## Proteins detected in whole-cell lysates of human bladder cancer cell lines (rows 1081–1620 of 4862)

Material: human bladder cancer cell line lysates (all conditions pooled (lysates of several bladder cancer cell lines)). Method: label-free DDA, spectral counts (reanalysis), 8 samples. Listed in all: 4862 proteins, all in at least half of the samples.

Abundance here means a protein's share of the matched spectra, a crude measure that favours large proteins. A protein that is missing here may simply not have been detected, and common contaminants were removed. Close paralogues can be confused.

gene,protein_name,amount (ppm)
DIDO1,Death-inducer obliterator 1,240
FARSA,Phenylalanine--tRNA ligase alpha subunit,230
IPO9,Importin-9,230
RAB10,Ras-related protein Rab-10,230
AK3,"GTP:AMP phosphotransferase AK3, mitochondrial",230
TUBGCP2,Gamma-tubulin complex component 2,230
PTGR1,Prostaglandin reductase 1,230
XPO5,Exportin-5,230
MRPL39,Large ribosomal subunit protein mL39,230
SBDS,Ribosome maturation protein SBDS,230
HDAC2,Histone deacetylase 2,230
TM9SF4,Transmembrane 9 superfamily member 4,230
SUCLG1,"Succinate--CoA ligase [ADP/GDP-forming] subunit alpha, mitochondrial",230
TMED9,Transmembrane emp24 domain-containing protein 9,230
AIMP2,Aminoacyl tRNA synthase complex-interacting multifunctional protein 2,230
HMGB3,High mobility group protein B3,230
HERC4,Probable E3 ubiquitin-protein ligase HERC4,230
ZW10,Centromere/kinetochore protein zw10 homolog,230
AK4,"Adenylate kinase 4, mitochondrial",230
ILK,Scaffold protein ILK,230
GALNT2,Polypeptide N-acetylgalactosaminyltransferase 2,230
RPS24,Small ribosomal subunit protein eS24,230
ATP2B4,Plasma membrane calcium-transporting ATPase 4,230
EIF2B4,Translation initiation factor eIF2B subunit delta,230
YBX3,Y-box-binding protein 3,230
ATP6V1B2,"V-type proton ATPase subunit B, brain isoform",230
POLDIP2,Polymerase delta-interacting protein 2,230
EMC2,ER membrane protein complex subunit 2,230
TRIM25,E3 ubiquitin/ISG15 ligase TRIM25,230
SFXN3,Sideroflexin-3,230
AP1G1,AP-1 complex subunit gamma-1,230
POP1,Ribonucleases P/MRP protein subunit POP1,230
CLINT1,Clathrin interactor 1,230
BCS1L,Mitochondrial chaperone BCS1,230
NANS,N-acetylneuraminate-9-phosphate synthase,230
ADSS2,Adenylosuccinate synthetase isozyme 2,230
ITPA,Inosine triphosphate pyrophosphatase,230
LGALS3BP,Galectin-3-binding protein,230
RRM2,Ribonucleoside-diphosphate reductase subunit M2,230
SLC16A3,Monocarboxylate transporter 4,230
ERMP1,Endoplasmic reticulum metallopeptidase 1,230
COMT,Catechol O-methyltransferase,230
MRPS2,Small ribosomal subunit protein uS2m,230
BOP1,Ribosome biogenesis protein BOP1,230
UGP2,UTP--glucose-1-phosphate uridylyltransferase,230
CARS1,"Cysteine--tRNA ligase, cytoplasmic",230
RDX,Radixin,230
NAP1L4,Nucleosome assembly protein 1-like 4,230
NUP50,Nuclear pore complex protein Nup50,230
RIC8A,Chaperone Ric-8A,230
NIBAN1,Protein Niban 1,230
ALDH9A1,4-trimethylaminobutyraldehyde dehydrogenase,230
TXLNA,Alpha-taxilin,220
EXOC4,Exocyst complex component 4,220
MRTO4,mRNA turnover protein 4 homolog,220
COPS5,COP9 signalosome complex subunit 5,220
MRPL11,Large ribosomal subunit protein uL11m,220
SCD,Stearoyl-CoA desaturase,220
RETSAT,"All-trans-retinol 13,14-reductase",220
NCKAP1,Nck-associated protein 1,220
IVD,"Isovaleryl-CoA dehydrogenase, mitochondrial",220
COL12A1,Collagen alpha-1(XII) chain,220
SLC38A2,Sodium-coupled neutral amino acid symporter 2,220
NCAPH,Condensin complex subunit 2,220
ADK,Adenosine kinase,220
BLVRA,Biliverdin reductase A,220
EFHD2,EF-hand domain-containing protein D2,220
ARPC5,Actin-related protein 2/3 complex subunit 5,220
P3H1,Prolyl 3-hydroxylase 1,220
PUS1,Pseudouridylate synthase 1 homolog,220
DYNC1LI2,Cytoplasmic dynein 1 light intermediate chain 2,220
NUP107,Nuclear pore complex protein Nup107,220
SPAG9,C-Jun-amino-terminal kinase-interacting protein 4,220
UBE2V2,Ubiquitin-conjugating enzyme E2 variant 2,220
VBP1,Prefoldin subunit 3,220
PSMB2,Proteasome subunit beta type-2,220
MRPS34,Small ribosomal subunit protein mS34,220
YLPM1,YLP motif-containing protein 1,220
TARDBP,TAR DNA-binding protein 43,220
CEP170,Centrosomal protein of 170 kDa,220
EXOSC10,Exosome complex component 10,220
SMARCA5,SWI/SNF-related matrix-associated actin-dependent regulator of chromatin subfamily A member 5,220
SRSF6,Serine/arginine-rich splicing factor 6,220
TRIP6,Thyroid receptor-interacting protein 6,220
RPS29,Small ribosomal subunit protein uS14,220
DDX54,ATP-dependent RNA helicase DDX54,220
ANXA4,Annexin A4,220
CEBPZ,CCAAT/enhancer-binding protein zeta,220
RHOG,Rho-related GTP-binding protein RhoG,220
MRPL4,Large ribosomal subunit protein uL4m,220
DNAJA2,DnaJ homolog subfamily A member 2,220
SEC62,Translocation protein SEC62,220
IKBIP,Inhibitor of nuclear factor kappa-B kinase-interacting protein,210
DPP3,Dipeptidyl peptidase 3,210
SNRPA1,U2 small nuclear ribonucleoprotein A',210
TXN,Thioredoxin,210
TMOD3,Tropomodulin-3,210
SRSF7,Serine/arginine-rich splicing factor 7,210
ERGIC1,Endoplasmic reticulum-Golgi intermediate compartment protein 1,210
CRTAP,Cartilage-associated protein,210
NDUFA10,"NADH dehydrogenase [ubiquinone] 1 alpha subcomplex subunit 10, mitochondrial",210
PSMB4,Proteasome subunit beta type-4,210
MAIP1,"m-AAA protease-interacting protein 1, mitochondrial",210
ADH5,Alcohol dehydrogenase class-3,210
SUPV3L1,"ATP-dependent RNA helicase SUPV3L1, mitochondrial",210
EMD,Emerin,210
SEH1L,Nucleoporin SEH1,210
ATP5MG,"ATP synthase F(0) complex subunit g, mitochondrial",210
GOLGA2,Golgin subfamily A member 2,210
MGST1,Microsomal glutathione S-transferase 1,210
CFL2,Cofilin-2,210
RFC2,Replication factor C subunit 2,210
MRPS27,Small ribosomal subunit protein mS27,210
POLR2A,DNA-directed RNA polymerase II subunit RPB1,210
PSMA5,Proteasome subunit alpha type-5,210
TXNDC17,Thioredoxin domain-containing protein 17,210
HLTF,Helicase-like transcription factor,210
CNOT1,CCR4-NOT transcription complex subunit 1,210
PRPF31,U4/U6 small nuclear ribonucleoprotein Prp31,210
PRPF40A,Pre-mRNA-processing factor 40 homolog A,210
KIFBP,KIF-binding protein,210
AKAP12,A-kinase anchor protein 12,210
ABHD12,Lysophosphatidylserine lipase ABHD12,210
DNPEP,Aspartyl aminopeptidase,210
PPP1CB,Serine/threonine-protein phosphatase PP1-beta catalytic subunit,210
SLC25A12,"Electrogenic aspartate/glutamate antiporter SLC25A12, mitochondrial",210
SORD,Sorbitol dehydrogenase,210
RO60,RNA-binding protein RO60,210
MRPL44,Large ribosomal subunit protein mL44,210
ERC1,ELKS/Rab6-interacting/CAST family member 1,210
CERS2,Ceramide synthase 2,210
DLG1,Disks large homolog 1,210
STIM1,Stromal interaction molecule 1,210
CPD,Carboxypeptidase D,200
SUN2,SUN domain-containing protein 2,200
SNRPB2,U2 small nuclear ribonucleoprotein B'',200
ECI1,"Enoyl-CoA delta isomerase 1, mitochondrial",200
EEF1B2,Elongation factor 1-beta,200
CAPNS1,Calpain small subunit 1,200
SARNP,SAP domain-containing ribonucleoprotein,200
FAM50A,Protein FAM50A,200
TBL2,Transducin beta-like protein 2,200
MRPL13,Large ribosomal subunit protein uL13m,200
NDRG3,Protein NDRG3,200
PSIP1,PC4 and SFRS1-interacting protein,200
SNX5,Sorting nexin-5,200
PDP1,"[Pyruvate dehydrogenase [acetyl-transferring]]-phosphatase 1, mitochondrial",200
APEH,Acylamino-acid-releasing enzyme,200
ANKFY1,Rabankyrin-5,200
SNX1,Sorting nexin-1,200
ZRANB2,Zinc finger Ran-binding domain-containing protein 2,200
MPRIP,Myosin phosphatase Rho-interacting protein,200
SEC11A,Signal peptidase complex catalytic subunit SEC11A,200
SF1,Splicing factor 1,200
CDCP1,CUB domain-containing protein 1,200
FLOT1,Flotillin-1,200
LAS1L,Ribosomal biogenesis protein LAS1L,200
PCCB,"Propionyl-CoA carboxylase beta chain, mitochondrial",200
SEC16A,Protein transport protein Sec16A,200
DNAJC3,DnaJ homolog subfamily C member 3,200
MTHFD2,"Bifunctional methylenetetrahydrofolate dehydrogenase/cyclohydrolase, mitochondrial",200
DKC1,H/ACA ribonucleoprotein complex subunit DKC1,200
DHCR24,Delta(24)-sterol reductase,200
ITGB5,Integrin beta-5,200
EHD4,EH domain-containing protein 4,200
NUP88,Nuclear pore complex protein Nup88,200
RPL34,Large ribosomal subunit protein eL34,200
GRB2,Growth factor receptor-bound protein 2,200
DNAJB1,DnaJ homolog subfamily B member 1,200
DNAJC8,DnaJ homolog subfamily C member 8,200
BAG6,Large proline-rich protein BAG6,200
SRP9,Signal recognition particle 9 kDa protein,200
TOR1AIP2,Torsin-1A-interacting protein 2,200
MTX1,Metaxin-1,200
IMPA1,Inositol monophosphatase 1,200
KPNA3,Importin subunit alpha-4,200
DDAH1,"N(G),N(G)-dimethylarginine dimethylaminohydrolase 1",200
MCTS1,Malignant T-cell-amplified sequence 1,200
PSMD14,26S proteasome non-ATPase regulatory subunit 14,200
SMPD4,Sphingomyelin phosphodiesterase 4,200
TMX2,Thioredoxin-related transmembrane protein 2,200
CMPK1,UMP-CMP kinase,200
SYPL1,Synaptophysin-like protein 1,200
PPIF,"Peptidyl-prolyl cis-trans isomerase F, mitochondrial",200
CSNK2B,Casein kinase II subunit beta,200
PFKL,"ATP-dependent 6-phosphofructokinase, liver type",200
TJP1,Tight junction protein 1,200
NOLC1,Nucleolar and coiled-body phosphoprotein 1,200
DPM1,Dolichol-phosphate mannosyltransferase subunit 1,200
CAP2,Adenylyl cyclase-associated protein 2,200
SOAT1,Sterol O-acyltransferase 1,200
CTSB,Cathepsin B,190
IK,Protein Red,190
OGT,UDP-N-acetylglucosamine--peptide N-acetylglucosaminyltransferase 110 kDa subunit,190
USP39,Ubiquitin carboxyl-terminal hydrolase 39,190
YKT6,Synaptobrevin homolog YKT6,190
ITPR3,"Inositol 1,4,5-trisphosphate-gated calcium channel ITPR3",190
RALB,Ras-related protein Ral-B,190
NDC1,Nucleoporin NDC1,190
MYO6,Unconventional myosin-VI,190
PSMB6,Proteasome subunit beta type-6,190
PICALM,Phosphatidylinositol-binding clathrin assembly protein,190
CCAR1,Cell division cycle and apoptosis regulator protein 1,190
ADAM9,Disintegrin and metalloproteinase domain-containing protein 9,190
SEC61B,Protein transport protein Sec61 subunit beta,190
MESD,LRP chaperone MESD,190
ARF1,ADP-ribosylation factor 1,190
PALLD,Palladin,190
POLDIP3,Polymerase delta-interacting protein 3,190
FNDC3A,Fibronectin type-III domain-containing protein 3A,190
LRPAP1,Alpha-2-macroglobulin receptor-associated protein,190
PTPN11,Tyrosine-protein phosphatase non-receptor type 11,190
SCCPDH,Saccharopine dehydrogenase-like oxidoreductase,190
WBP11,WW domain-binding protein 11,190
TMEM205,Transmembrane protein 205,190
TSR1,Pre-rRNA-processing protein TSR1 homolog,190
CNN3,Calponin-3,190
PFN2,Profilin-2,190
MRPS18B,Small ribosomal subunit protein mS40,190
PABPN1,Polyadenylate-binding protein 2,190
FKBP8,Peptidyl-prolyl cis-trans isomerase FKBP8,190
UQCRQ,Cytochrome b-c1 complex subunit 8,190
SMARCC2,SWI/SNF complex subunit SMARCC2,190
GHITM,Growth hormone-inducible transmembrane protein,190
GBF1,Golgi-specific brefeldin A-resistance guanine nucleotide exchange factor 1,190
SPCS3,Signal peptidase complex subunit 3,190
MAVS,Mitochondrial antiviral-signaling protein,190
PSMD8,26S proteasome non-ATPase regulatory subunit 8,190
ALG5,Dolichyl-phosphate beta-glucosyltransferase,190
OSBPL8,Oxysterol-binding protein-related protein 8,190
NUDT21,Cleavage and polyadenylation specificity factor subunit 5,190
NUP160,Nuclear pore complex protein Nup160,190
CPT2,"Carnitine O-palmitoyltransferase 2, mitochondrial",190
PNN,Pinin,190
WDFY1,WD repeat and FYVE domain-containing protein 1,190
TMEM109,Voltage-gated monoatomic cation channel TMEM109,190
CELF1,CUGBP Elav-like family member 1,190
TRIO,Triple functional domain protein,190
PRDX2,Peroxiredoxin-2,190
PI4K2A,Phosphatidylinositol 4-kinase type 2-alpha,190
TRIP13,Pachytene checkpoint protein 2 homolog,190
VPS4B,Vacuolar protein sorting-associated protein 4B,190
SEC23B,Protein transport protein Sec23B,180
MRPL15,Large ribosomal subunit protein uL15m,180
SRP14,Signal recognition particle 14 kDa protein,180
RBM3,RNA-binding protein 3,180
SMARCA4,SWI/SNF-related matrix-associated actin-dependent regulator of chromatin subfamily A member 4,180
PDLIM5,PDZ and LIM domain protein 5,180
ABHD10,"Palmitoyl-protein thioesterase ABHD10, mitochondrial",180
SOD2,"Superoxide dismutase [Mn], mitochondrial",180
BLVRB,Flavin reductase (NADPH),180
CDC73,Parafibromin,180
PDE12,"2',5'-phosphodiesterase 12",180
TSN,Translin,180
DCPS,m7GpppX diphosphatase,180
HRAS,GTPase HRas,180
RPLP2,Large ribosomal subunit protein P2,180
RPS27,Small ribosomal subunit protein eS27,180
MFN2,Mitofusin-2,180
RFC3,Replication factor C subunit 3,180
CYB5R1,NADH-cytochrome b5 reductase 1,180
DUT,"Deoxyuridine 5'-triphosphate nucleotidohydrolase, mitochondrial",180
AIP,AH receptor-interacting protein,180
HSD17B11,Estradiol 17-beta-dehydrogenase 11,180
MOV10,Helicase MOV-10,180
ADPGK,ADP-dependent glucokinase,180
RDH13,Retinol dehydrogenase 13,180
EIF2B1,Translation initiation factor eIF2B subunit alpha,180
MRPS25,Small ribosomal subunit protein mS25,180
UROD,Uroporphyrinogen decarboxylase,180
ATP5ME,"ATP synthase F(0) complex subunit e, mitochondrial",180
FAM91A1,Protein FAM91A1,180
SEPTIN2,Septin-2,180
PACSIN2,Protein kinase C and casein kinase substrate in neurons protein 2,180
SDF4,45 kDa calcium-binding protein,180
MRPL16,Large ribosomal subunit protein uL16m,180
LMF2,Lipase maturation factor 2,180
TMED2,Transmembrane emp24 domain-containing protein 2,180
MYL6,Myosin light polypeptide 6,180
OCIAD2,OCIA domain-containing protein 2,180
DRG1,Developmentally-regulated GTP-binding protein 1,180
STRN,Striatin,180
AFAP1L2,Actin filament-associated protein 1-like 2,180
OXA1L,Mitochondrial inner membrane protein OXA1L,180
SHMT1,"Serine hydroxymethyltransferase, cytosolic",180
SH3KBP1,SH3 domain-containing kinase-binding protein 1,180
AK1,Adenylate kinase isoenzyme 1,180
OSBP,Oxysterol-binding protein 1,180
NPTN,Neuroplastin,180
BUB3,Mitotic checkpoint protein BUB3,180
TST,Thiosulfate sulfurtransferase,180
SF3A2,Splicing factor 3A subunit 2,180
LPP,Lipoma-preferred partner,180
PLCB3,"1-phosphatidylinositol 4,5-bisphosphate phosphodiesterase beta-3",180
ABCD3,ATP-binding cassette sub-family D member 3,180
M6PR,Cation-dependent mannose-6-phosphate receptor,180
IGF2BP2,Insulin-like growth factor 2 mRNA-binding protein 2,180
SNRPD2,Small nuclear ribonucleoprotein Sm D2,180
SLC7A5,Large neutral amino acids transporter small subunit 1,180
MRPS23,Small ribosomal subunit protein mS23,180
GYS1,"Glycogen [starch] synthase, muscle",180
PRPF3,U4/U6 small nuclear ribonucleoprotein Prp3,180
GDI1,Rab GDP dissociation inhibitor alpha,180
UBE2O,(E3-independent) E2 ubiquitin-conjugating enzyme,180
CIAPIN1,Anamorsin,180
KDM3B,Lysine-specific demethylase 3B,180
SLC25A22,Mitochondrial glutamate carrier 1,180
PRKAR2A,cAMP-dependent protein kinase type II-alpha regulatory subunit,180
PDS5B,Sister chromatid cohesion protein PDS5 homolog B,180
PDAP1,28 kDa heat- and acid-stable phosphoprotein,180
XPOT,Exportin-T,180
SNRNP40,U5 small nuclear ribonucleoprotein 40 kDa protein,180
SUMF2,Inactive C-alpha-formylglycine-generating enzyme 2,170
COPS3,COP9 signalosome complex subunit 3,170
MYO1E,Unconventional myosin-Ie,170
UBE2L3,Ubiquitin-conjugating enzyme E2 L3,170
RAI14,Ankycorbin,170
ERLIN2,Erlin-2,170
GNL3,Guanine nucleotide-binding protein-like 3,170
TACO1,Translational activator of cytochrome c oxidase 1,170
ACSL1,Long-chain-fatty-acid--CoA ligase 1,170
MRPL24,Large ribosomal subunit protein uL24m,170
PRKCA,Protein kinase C alpha type,170
CISD2,CDGSH iron-sulfur domain-containing protein 2,170
RAP1GDS1,Rap1 GTPase-GDP dissociation stimulator 1,170
MBOAT7,Membrane-bound acylglycerophosphatidylinositol O-acyltransferase MBOAT7,170
ACIN1,Apoptotic chromatin condensation inducer in the nucleus,170
PLCG1,"1-phosphatidylinositol 4,5-bisphosphate phosphodiesterase gamma-1",170
LYAR,Cell growth-regulating nucleolar protein,170
TFAM,"Transcription factor A, mitochondrial",170
MRPS5,Small ribosomal subunit protein uS5m,170
LRP1,Prolow-density lipoprotein receptor-related protein 1,170
TIPRL,TIP41-like protein,170
SWAP70,Switch-associated protein 70,170
CIP2A,Protein CIP2A,170
GSN,Gelsolin,170
KIF11,Kinesin-like protein KIF11,170
TYMS,Thymidylate synthase,170
ZFPL1,Zinc finger protein-like 1,170
NT5C2,Cytosolic purine 5'-nucleotidase,170
H3C1,Histone H3.1,170
EML4,Echinoderm microtubule-associated protein-like 4,170
PFKM,"ATP-dependent 6-phosphofructokinase, muscle type",170
PPID,Peptidyl-prolyl cis-trans isomerase D,170
MANF,Mesencephalic astrocyte-derived neurotrophic factor,170
CRK,Adapter molecule crk,170
SNRPC,U1 small nuclear ribonucleoprotein C,170
DHCR7,7-dehydrocholesterol reductase,170
MPST,3-mercaptopyruvate sulfurtransferase,170
NAA50,N-alpha-acetyltransferase 50,170
PDIA5,Protein disulfide-isomerase A5,170
MRPS35,Small ribosomal subunit protein mS35,170
SART1,U4/U6.U5 tri-snRNP-associated protein 1,170
LBR,Delta(14)-sterol reductase LBR,170
TRIP10,Cdc42-interacting protein 4,170
SCAMP3,Secretory carrier-associated membrane protein 3,170
CISD1,CDGSH iron-sulfur domain-containing protein 1,170
TMCO1,Calcium load-activated calcium channel,170
TGOLN2,Trans-Golgi network integral membrane protein 2,170
PGM3,Phosphoacetylglucosamine mutase,170
ERLIN1,Erlin-1,170
CSRP1,Cysteine and glycine-rich protein 1,170
MICAL2,[F-actin]-monooxygenase MICAL2,170
GNG12,Guanine nucleotide-binding protein G(I)/G(S)/G(O) subunit gamma-12,170
CAVIN3,Caveolae-associated protein 3,170
VDAC3,Non-selective voltage-gated ion channel VDAC3,170
MAGEA4,Melanoma-associated antigen 4,170
MAP1S,Microtubule-associated protein 1S,170
RBM4,RNA-binding protein 4,170
SNU13,NHP2-like protein 1,170
ANO6,Anoctamin-6,170
LAMC1,Laminin subunit gamma-1,170
DHX29,ATP-dependent RNA helicase DHX29,170
CHD8,Chromodomain-helicase-DNA-binding protein 8,170
RPA1,Replication protein A 70 kDa DNA-binding subunit,170
USP15,Ubiquitin carboxyl-terminal hydrolase 15,170
DHFR,Dihydrofolate reductase,170
CPSF6,Cleavage and polyadenylation specificity factor subunit 6,170
TEX10,Testis-expressed protein 10,170
TRIP11,Thyroid receptor-interacting protein 11,170
CD9,CD9 antigen,170
H2AZ1,Histone H2A.Z,170
LAMP2,Lysosome-associated membrane glycoprotein 2,170
DDX56,Probable ATP-dependent RNA helicase DDX56,170
DARS2,"Aspartate--tRNA ligase, mitochondrial",170
USP24,Ubiquitin carboxyl-terminal hydrolase 24,170
GOLGA5,Golgin subfamily A member 5,170
PON2,Serum paraoxonase/arylesterase 2,170
YME1L1,ATP-dependent zinc metalloprotease YME1L1,170
S100A13,Protein S100-A13,170
PDCD11,Protein RRP5 homolog,170
RAB18,Ras-related protein Rab-18,160
SARS2,"Serine--tRNA ligase, mitochondrial",160
SART3,"Spliceosome associated factor 3, U4/U6 recycling protein",160
MRI1,Methylthioribose-1-phosphate isomerase,160
PTRH2,"Peptidyl-tRNA hydrolase 2, mitochondrial",160
ALDH5A1,"Succinate-semialdehyde dehydrogenase, mitochondrial",160
DAZAP1,DAZ-associated protein 1,160
PPP2R2A,Serine/threonine-protein phosphatase 2A 55 kDa regulatory subunit B alpha isoform,160
GRSF1,G-rich sequence factor 1,160
GTF2F1,General transcription factor IIF subunit 1,160
NIT2,Omega-amidase NIT2,160
CLPP,"ATP-dependent Clp protease proteolytic subunit, mitochondrial",160
THEM6,Protein THEM6,160
SNRPB,Small nuclear ribonucleoprotein-associated proteins B and B',160
CLASP1,CLIP-associating protein 1,160
HBS1L,HBS1-like protein,160
PDLIM7,PDZ and LIM domain protein 7,160
ARHGEF2,Rho guanine nucleotide exchange factor 2,160
FECH,"Ferrochelatase, mitochondrial",160
UBE2N,Ubiquitin-conjugating enzyme E2 N,160
MMUT,"Methylmalonyl-CoA mutase, mitochondrial",160
HGS,Hepatocyte growth factor-regulated tyrosine kinase substrate,160
U2SURP,U2 snRNP-associated SURP motif-containing protein,160
IPO11,Importin-11,160
UTP14A,U3 small nucleolar RNA-associated protein 14 homolog A,160
U2AF1,Splicing factor U2AF 35 kDa subunit,160
TTLL12,Tubulin--tyrosine ligase-like protein 12,160
SNRPD1,Small nuclear ribonucleoprotein Sm D1,160
SYNE2,Nesprin-2,160
MRPL58,Large ribosomal subunit protein mL62,160
PUM3,Pumilio homolog 3,160
TBCB,Tubulin-folding cofactor B,160
MT2A,Metallothionein-2,160
INTS13,Integrator complex subunit 13,160
L2HGDH,"L-2-hydroxyglutarate dehydrogenase, mitochondrial",160
CUL3,Cullin-3,160
EIF4A2,Eukaryotic initiation factor 4A-II,160
POLRMT,"DNA-directed RNA polymerase, mitochondrial",160
KIF2C,Kinesin-like protein KIF2C,160
GNS,N-acetylglucosamine-6-sulfatase,160
HNRNPDL,Heterogeneous nuclear ribonucleoprotein D-like,160
NOC3L,Nucleolar complex protein 3 homolog,160
RMDN3,Regulator of microtubule dynamics protein 3,160
MIA3,Transport and Golgi organization protein 1 homolog,160
RAB13,Ras-related protein Rab-13,160
HSPA14,Heat shock 70 kDa protein 14,160
STXBP2,Syntaxin-binding protein 2,160
HDGFL2,Hepatoma-derived growth factor-related protein 2,160
SLK,STE20-like serine/threonine-protein kinase,160
GTF2F2,General transcription factor IIF subunit 2,160
CPSF7,Cleavage and polyadenylation specificity factor subunit 7,160
SNX3,Sorting nexin-3,160
CYP20A1,Cytochrome P450 20A1,160
ETHE1,"Persulfide dioxygenase ETHE1, mitochondrial",160
MCMBP,Mini-chromosome maintenance complex-binding protein,160
BRIX1,Ribosome biogenesis protein BRX1 homolog,160
TUBA1C,Tubulin alpha-1C chain,160
ABR,Active breakpoint cluster region-related protein,160
MAP2K1,Dual specificity mitogen-activated protein kinase kinase 1,160
SLC25A15,Mitochondrial ornithine transporter 1,160
GLG1,Golgi apparatus protein 1,160
SPATS2L,SPATS2-like protein,160
OGA,Protein O-GlcNAcase,160
CNBP,CCHC-type zinc finger nucleic acid binding protein,160
NF1,Neurofibromin,160
GOLIM4,Golgi integral membrane protein 4,160
DBNL,Drebrin-like protein,160
LLGL1,Lethal(2) giant larvae protein homolog 1,160
CLPTM1L,Lipid scramblase CLPTM1L,160
SVIL,Supervillin,160
CSNK1A1,Casein kinase I isoform alpha,160
RTRAF,"RNA transcription, translation and transport factor protein",150
RHOT2,Mitochondrial Rho GTPase 2,150
ANP32B,Acidic leucine-rich nuclear phosphoprotein 32 family member B,150
PFDN6,Prefoldin subunit 6,150
SPR,Sepiapterin reductase,150
LACTB2,Endoribonuclease LACTB2,150
HLA-C,"HLA class I histocompatibility antigen, C alpha chain",150
IFIT1,Antiviral innate immune response effector IFIT1,150
SH3GL1,Endophilin-A2,150
HIBADH,"3-hydroxyisobutyrate dehydrogenase, mitochondrial",150
FAR1,Fatty acyl-CoA reductase 1,150
DDX24,ATP-dependent RNA helicase DDX24,150
C8orf33,UPF0488 protein C8orf33,150
NDUFB10,NADH dehydrogenase [ubiquinone] 1 beta subcomplex subunit 10,150
NXN,Nucleoredoxin,150
RAVER1,Ribonucleoprotein PTB-binding 1,150
SEC13,Protein SEC13 homolog,150
JPT2,Jupiter microtubule associated homolog 2,150
UBXN4,UBX domain-containing protein 4,150
PSMD5,26S proteasome non-ATPase regulatory subunit 5,150
UBE2K,Ubiquitin-conjugating enzyme E2 K,150
PPP6R3,Serine/threonine-protein phosphatase 6 regulatory subunit 3,150
PSMB7,Proteasome subunit beta type-7,150
WDR18,WD repeat-containing protein 18,150
ARPC1A,Actin-related protein 2/3 complex subunit 1A,150
EEF1E1,Eukaryotic translation elongation factor 1 epsilon-1,150
PRPSAP2,Phosphoribosyl pyrophosphate synthase-associated protein 2,150
USP10,Ubiquitin carboxyl-terminal hydrolase 10,150
NDUFA13,NADH dehydrogenase [ubiquinone] 1 alpha subcomplex subunit 13,150
VAMP7,Vesicle-associated membrane protein 7,150
TNPO3,Transportin-3,150
DCTN4,Dynactin subunit 4,150
CUL4A,Cullin-4A,150
NEDD4,E3 ubiquitin-protein ligase NEDD4,150
TARS2,"Threonine--tRNA ligase, mitochondrial",150
ERCC6L,DNA excision repair protein ERCC-6-like,150
RAB35,Ras-related protein Rab-35,150
CNTNAP1,Contactin-associated protein 1,150
PML,Protein PML,150
SCARB2,Lysosome membrane protein 2,150
RAB21,Ras-related protein Rab-21,150
TWF1,Twinfilin-1,150
CPNE1,Copine-1,150
CC2D1A,Coiled-coil and C2 domain-containing protein 1A,150
DHX36,ATP-dependent DNA/RNA helicase DHX36,150
PPM1F,Protein phosphatase 1F,150
SEPHS1,"Selenide, water dikinase 1",150
ALDH6A1,"Methylmalonate-semialdehyde/malonate-semialdehyde dehydrogenase [acylating], mitochondrial",150
DNAJC9,DnaJ homolog subfamily C member 9,150
AFDN,Afadin,150
HMOX1,Heme oxygenase 1,150
SKIC2,Superkiller complex protein 2,150
PUS7,Pseudouridylate synthase 7 homolog,150
NBAS,NBAS subunit of NRZ tethering complex,150
COPS6,COP9 signalosome complex subunit 6,150
TK1,"Thymidine kinase, cytosolic",150
ZC3H15,Zinc finger CCCH domain-containing protein 15,150
SCRN1,Secernin-1,150
DNPH1,5-hydroxymethyl-dUMP N-hydrolase,150
NOSIP,Nitric oxide synthase-interacting protein,150
HELLS,Lymphoid-specific helicase,150
NMT1,Glycylpeptide N-tetradecanoyltransferase 1,150
ATP6V1C1,V-type proton ATPase subunit C 1,150
IDH3G,"Isocitrate dehydrogenase [NAD] subunit gamma, mitochondrial",150
STX18,Syntaxin-18,150
FAM136A,Protein FAM136A,150
EPS8L2,Epidermal growth factor receptor kinase substrate 8-like protein 2,150
UBA3,NEDD8-activating enzyme E1 catalytic subunit,150
BCKDHA,"2-oxoisovalerate dehydrogenase subunit alpha, mitochondrial",150
PEX14,Peroxisomal membrane protein PEX14,150
LAMB1,Laminin subunit beta-1,150
TMEM30A,Cell cycle control protein 50A,150
PCBD1,Pterin-4-alpha-carbinolamine dehydratase,150
GOLGA3,Golgin subfamily A member 3,150
LARS2,"Leucine--tRNA ligase, mitochondrial",140
BAG2,BAG family molecular chaperone regulator 2,140
RRAS2,Ras-related protein R-Ras2,140
FLOT2,Flotillin-2,140